Title: Sfp33A3 – GEO13384p1 in Drosophila melanogaster

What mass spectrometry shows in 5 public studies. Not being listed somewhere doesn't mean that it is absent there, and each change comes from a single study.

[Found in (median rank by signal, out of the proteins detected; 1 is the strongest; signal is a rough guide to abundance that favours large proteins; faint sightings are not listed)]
- female reproductive tract [no. 140 of 1700 (1 study)]
- male accessory gland [no. 240 of 1500 (1 study)]
- whole body [no. 420 of 4300 (2 studies, 120 to 730)]
- testis [no. 3100 of 5700 (1 study)]

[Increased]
- mating with iab-6cocu males vs mating with wild-type males, in reproductive tract of adult mated female Drosophila melanogaster with ovaries removed: 1.5-fold (n=5)

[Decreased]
- P. entomophila infection (6 h) vs uninfected, in dissected guts of adult male Drosophila melanogaster: 4.1-fold (n=5)
- P. entomophila infection (16 h) vs uninfected, in dissected guts of adult male Drosophila melanogaster: 3.5-fold (n=5)